RWDD1, RWD domain containing 1 in Sus scrofa [A0A5G2R1Y3]

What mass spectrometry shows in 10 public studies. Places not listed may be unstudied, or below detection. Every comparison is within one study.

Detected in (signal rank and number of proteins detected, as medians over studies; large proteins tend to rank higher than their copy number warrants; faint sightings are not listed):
- granulosa cells  #1100 of 3100 (1 study)
- liver  #1500 of 5600 (1 study)
- endometrium  #1800 of 5100 (1 study)
- distal colon  #1800 of 3200 (1 study)
- pancreatic ductal organoids  #3000 of 8300 (1 study)
- stomach pylorus  #2000 of 3000 (1 study)
- duodenum  #2300 of 3500 (1 study)
- lung  #2700 of 4600 (1 study)
- longissimus dorsi muscle  #2900 of 5100 (1 study)
- right ventricle  #3000 of 5000 (1 study)
- left ventricle  #3200 of 5000 (1 study)
- left atrium  #3300 of 5200 (1 study)
- pancreas  #4300 of 6900 (1 study)
- anterior pituitary cells  #4500 of 6400 (1 study)